Title: PMEI domain-containing protein (VIT_00s0323g00070), Vitis vinifera

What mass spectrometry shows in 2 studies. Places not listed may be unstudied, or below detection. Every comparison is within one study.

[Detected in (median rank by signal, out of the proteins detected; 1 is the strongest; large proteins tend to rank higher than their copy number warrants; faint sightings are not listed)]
  berry skin (Vitis vinifera with Vitis labrusca)  no. 300 of 820 (1 study)

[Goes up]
  veraison vs pre-veraison — berry mesocarp of Niagara Rosada grapevine — quantified only in Veraison (n=3)
  post-veraison vs pre-veraison — berry mesocarp of Niagara Rosada grapevine — quantified only in Post-veraison (n=3)